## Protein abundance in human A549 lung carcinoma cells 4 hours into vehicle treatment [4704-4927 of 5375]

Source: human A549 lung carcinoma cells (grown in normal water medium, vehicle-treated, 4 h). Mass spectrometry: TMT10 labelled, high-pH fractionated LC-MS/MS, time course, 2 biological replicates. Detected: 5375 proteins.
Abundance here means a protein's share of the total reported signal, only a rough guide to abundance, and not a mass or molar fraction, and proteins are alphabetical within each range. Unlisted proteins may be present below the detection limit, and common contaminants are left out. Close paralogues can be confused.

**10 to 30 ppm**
ABHD11 [Q8NFV4]; ABHD13 [Q7L211]; ABL2 [P42684]; ACBD6 [Q9BR61]; ACSF2 [Q96CM8]; ADAT1 [Q9BUB4]; ADD3 [Q9UEY8]; AFG2B [Q9BVQ7]; AFTPH [Q6ULP2]; ANAPC10 [Q9UM13]; ANKRD2 [Q9GZV1]; ANKS3 [Q6ZW76]; ARHGEF11 [O15085]; ARK2N [Q96B23]; ARLN [Q8WVX3]; ASMTL [O95671]; ASS1 [P00966]; ATAD5 [Q96QE3]; ATM [Q13315]; ATXN7L3B [Q96GX2]; BNIP1 [Q12981]; BOD1 [Q96IK1]; BRD7 [Q9NPI1]; BTBD2 [Q9BX70].
C6orf47 [O95873]; C8orf82 [Q6P1X6]; CAMK1D [Q8IU85]; CCND1 [P24385]; CCND3 [P30281]; CDC42EP1 [Q00587]; CDCA5 [Q96FF9]; CDIPT [O14735]; CDK4 [P11802]; CENPM [Q9NSP4]; CHRAC1 [Q9NRG0]; CHST3 [Q7LGC8]; CISD3 [P0C7P0]; CKAP2L [Q8IYA6]; CKB [P12277]; CLCN3/CLCN5 [P51790]; CLK3 [P49761]; COMMD1 [Q8N668]; COQ6 [Q9Y2Z9]; CYP4F11 [Q9HBI6]; DEGS1 [O15121]; DHRSX [Q8N5I4]; DPH2 [Q9BQC3]; DTNBP1 [Q96EV8].
DUSP4 [Q13115]; EIF4EBP1 [Q13541]; EIF5A2 [Q9GZV4]; EMC6 [Q9BV81]; EPHX2 [P34913]; F5H0B0; FN3K [Q9H479]; FRA10AC1 [Q70Z53]; GALNT5 [Q7Z7M9]; GPX4 [P36969]; GTF2H3 [Q13889]; GUF1 [Q8N442]; HAUS2 [Q9NVX0]; HIF1AN [Q9NWT6]; HMGA2 [P52926]; HOMER3 [Q9NSC5]; IFT22 [Q9H7X7]; IL6ST [P40189]; INCENP [Q9NQS7]; INTS10 [Q9NVR2]; IQSEC1 [Q6DN90]; KCNAB2 [Q13303]; KDM3A [Q9Y4C1]; KDM5B [Q9UGL1].
KDM6A/UTY [O15550]; KDSR [Q06136]; KIF1B [O60333]; KRAS [P01116]; LRP1 [Q07954]; LRP6 [O75581]; MACO1 [Q8N5G2]; MALT1 [Q9UDY8]; MAP3K2 [Q9Y2U5]; MAP3K7 [O43318]; MCRIP1 [C9JLW8]; MDC1 [Q14676]; MED14 [O60244]; MED24 [O75448]; MEF2D [Q14814]; MIB1 [Q86YT6]; MOCS2 [O96007]; MORC2 [Q9Y6X9]; MORC3 [Q14149]; MPDU1 [O75352]; MPHOSPH8 [Q99549]; MT-CO1 [P00395]; MTA3 [Q9BTC8]; MTCL2 [O94964].
MTFR1 [Q15390]; MTMR14 [Q8NCE2]; MTMR2 [Q13614]; MTX3 [Q5HYI7]; MUL1 [Q969V5]; NCKIPSD [Q9NZQ3]; NCOA3 [Q9Y6Q9]; NDUFAF7 [Q7L592]; NEBL [O76041]; NEMP1 [O14524]; NES [P48681]; NEXN [Q0ZGT2]; NR2C2AP [Q86WQ0]; NRG1 [Q02297]; NRP2 [O60462]; NTRK3/NTRK2 [Q16288]; NUDT1 [P36639]; NUDT19 [A8MXV4]; NXN [Q6DKJ4]; OSBPL11 [Q9BXB4]; OSBPL3 [Q9H4L5]; OTUD5 [Q96G74]; PARD6B [Q9BYG5]; PARP14 [Q460N5].
PARS2 [Q7L3T8]; PEX3 [P56589]; PHF2 [O75151]; PISD [Q9UG56]; PLAUR [Q03405]; PLD1 [Q13393]; PLPP3 [O14495]; PNKD [Q8N490]; POLG2 [Q9UHN1]; POLR2D [O15514]; POLR3G [O15318]; PPIL2 [Q13356]; PPP1R21 [Q6ZMI0]; PPRC1 [Q5VV67]; PRAG1 [Q86YV5]; PROSER3 [Q2NL68]; PTPRF [P10586]; QTRT1 [Q9BXR0]; RABAC1 [Q9UI14]; RABGAP1L [Q5R372]; RCCD1 [A6NED2]; REEP3 [Q6NUK4]; RFX5 [P48382]; RIDA [P52758].
RING1 [Q06587]; RNF123 [Q5XPI4]; ROR1 [Q01973]; RPS19BP1 [Q86WX3]; RPUSD2 [Q8IZ73]; RSL24D1 [Q9UHA3]; S100A2 [P29034]; SDHC [Q99643]; SEPTIN6 [Q14141]; SETD2 [Q9BYW2]; SH3BP5 [O60239]; SH3RF1 [Q7Z6J0]; SLC19A1 [P41440]; SLC2A14/SLC2A3 [Q8TDB8]; SLC30A7 [Q8NEW0]; SLC35E1 [Q96K37]; SLC39A10 [Q9ULF5]; SMAD2 [Q15796]; SOWAHC [Q53LP3]; SPC25 [Q9HBM1]; SURF1 [Q15526]; TAF9 [Q16594]; TANGO6 [Q9C0B7]; TDRD7 [Q8NHU6].
TIMM10B [Q9Y5J6]; TIMM17B [O60830]; TIMM8A [O60220]; TJAP1 [Q5JTD0]; TMED8 [Q6PL24]; TOM1L2 [Q6ZVM7]; TOR1B [O14657]; TRAPPC2L [Q9UL33]; TRIM65 [Q6PJ69]; TTF1 [Q15361]; TYW1 [Q9NV66]; UBAC1 [Q9BSL1]; UBE2G2 [P60604]; UBE2J1 [Q9Y385]; UBIAD1 [Q9Y5Z9]; UBP1 [Q9NZI7]; UBXN7 [O94888]; UIMC1 [Q96RL1]; UQCC2 [Q9BRT2]; USP28 [Q96RU2]; UTP23 [Q9BRU9]; UXT [Q9UBK9]; VPS26C [O14972]; VPS36 [Q86VN1].
WDR35 [Q9P2L0]; WDR54 [Q9H977]; WDR76 [Q9H967]; XPO6 [Q96QU8]; ZC3H7B [Q9UGR2]; ZDHHC5 [Q9C0B5]; ZFYVE21 [Q9BQ24]; ZFYVE27 [Q5T4F4]; ZGPAT [Q8N5A5]; ZNF106 [Q9H2Y7]; ZNF346 [Q9UL40]; ZNF507 [Q8TCN5]; ZNF579 [Q8NAF0].

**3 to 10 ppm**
ATP6V0A2 [Q9Y487]; CD320 [Q9NPF0]; CHMP4C [Q96CF2]; CIAO2B [Q9Y3D0]; CNNM3 [Q8NE01]; COQ8A [Q8NI60]; FRMPD3 [Q5JV73]; GINS2 [Q9Y248]; GSKIP [Q9P0R6]; MBOAT2 [Q6ZWT7]; NCOA7 [Q8NI08]; RBCK1 [Q9BYM8]; SLC20A1 [Q8WUM9]; TAF2 [Q6P1X5]; TSPYL5 [Q86VY4].
TTC38 [Q5R3I4]; USE1 [Q9NZ43]; VPS37B [Q9H9H4]; VPS72 [Q15906].